Title: Phldb1 (Pleckstrin homology-like domain family B member 1) in Rattus norvegicus

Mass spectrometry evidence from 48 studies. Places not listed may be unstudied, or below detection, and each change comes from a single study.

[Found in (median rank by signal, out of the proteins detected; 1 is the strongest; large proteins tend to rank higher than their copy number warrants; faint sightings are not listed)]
- oligodendrocyte precursor cells — #570 of 3400 (1 study)
- left ventricle — #920 of 5400 (1 study)
- right ventricle — #910 of 5300 (1 study)
- heart ventricle — #860 of 2100 (1 study)
- heart left ventricle — #1100 of 3300 (4 studies, 840 to 1800)
- right atrium — #1500 of 5700 (1 study)
- heart — #1300 of 4300 (8 studies, middle half 1100 to 2200)
- left atrium — #1700 of 5600 (1 study)
- lung — #2200 of 7600 (2 studies, 2000 to 2400)
- cardiac fibroblasts — #1400 of 2800 (1 study)
- heart primordium — #2200 of 7200 (1 study)
- glomerulus — #2100 of 6200 (1 study)
- trigeminal ganglion — #1900 of 4800 (1 study)
- cardiomyocytes — #1800 of 4000 (3 studies, 1500 to 2400)
- hippocampus — #2700 of 8000 (3 studies, 2200 to 5100)
- spinal cord — #2500 of 6200 (3 studies, 1600 to 4300)
- primitive heart tube — #2800 of 7100 (1 study)
- kidney tubules — #2500 of 5900 (1 study)
- neurointermediate lobe of pituitary — #2900 of 7400 (2 studies, 2200 to 3600)
- R28 cells — #2200 of 4200 (1 study)
- astrocytes — #2100 of 3700 (1 study)
- frontal cortex — #2900 of 6700 (1 study)
- bone marrow mesenchymal stromal cells — #3100 of 7300 (1 study)
- lateral septum — #2300 of 3800 (1 study)
- kidney — #3300 of 7300 (3 studies, 3100 to 3700)
- RCS cells — #2400 of 3400 (1 study)
- Sertoli cells — #2800 of 4400 (1 study)
- cerebellar white matter — #3000 of 4900 (1 study)
- atrial cardiomyocytes — #2900 of 4400 (1 study)
- cerebellum molecular layer — #3200 of 5100 (1 study)
- brain — #3800 of 6100 (2 studies, 2700 to 4800)
- nucleus accumbens — #4000 of 5900 (2 studies, 3100 to 4900)
- INS-1E cells — #5700 of 10000 (1 study)

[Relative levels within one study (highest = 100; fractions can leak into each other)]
- left ventricle 100, right ventricle 99, right atrium 41, left atrium 34

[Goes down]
- thapsigargin 200 nM (16 h) vs untreated — rat INS-1E insulinoma cells — 1.4-fold (n=2)
- thapsigargin 200 nM (24 h) vs untreated — rat INS-1E insulinoma cells — 1.6-fold (n=2)
- Torin1 vs untreated, wild type — rat RCS chondrosarcoma cells — 1.5-fold (n=4)
- Torin1 vs untreated, Tex264 knockout — rat RCS chondrosarcoma cells — 1.5-fold (n=4)

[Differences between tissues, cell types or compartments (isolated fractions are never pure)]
- membrane fraction vs total lysate — Rattus norvegicus INS-1E cells — 1.7-fold lower (n=3)
- left atrium vs left ventricle — heart tissue of rats — 2.8-fold lower (n=3)
- lung vs kidney — Rattus norvegicus — 1.8-fold higher (n=4)
- right atrium vs right ventricle — heart tissue of rats — 2.4-fold lower (n=3)

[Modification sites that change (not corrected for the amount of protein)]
- S12 phosphorylation (Q63312): hyperosmotic stress vs untreated — differentiated rat L6 myotubes — 1.6-fold lower (n=3)
- S14 phosphorylation (Q63312): hyperosmotic stress vs untreated — differentiated rat L6 myotubes — 1.6-fold lower (n=3)
- S33 phosphorylation (Q63312): cyclosporine A (3 days) vs saline vehicle — kidney of Wistar rats — 1.5-fold higher (n=4)
- S37 phosphorylation (Q63312): hyperosmotic stress vs untreated — differentiated rat L6 myotubes — 1.8-fold lower (n=3)
- S428 phosphorylation (Q63312): DNP vs untreated — differentiated rat L6 myotubes — quantified only in DNP (n=4)
- S45 phosphorylation (Q63312): hyperosmotic stress vs untreated — differentiated rat L6 myotubes — 4.1-fold lower (n=3)
- S49 phosphorylation (Q63312): hyperosmotic stress vs untreated — differentiated rat L6 myotubes — 3.1-fold lower (n=3)
- S58 phosphorylation (Q63312): DNP vs untreated — differentiated rat L6 myotubes — 1.7-fold higher (n=4)
- T42 phosphorylation (Q63312): aripiprazole vs untreated — differentiated rat L6 myotubes — quantified only in aripiprazole (n=4)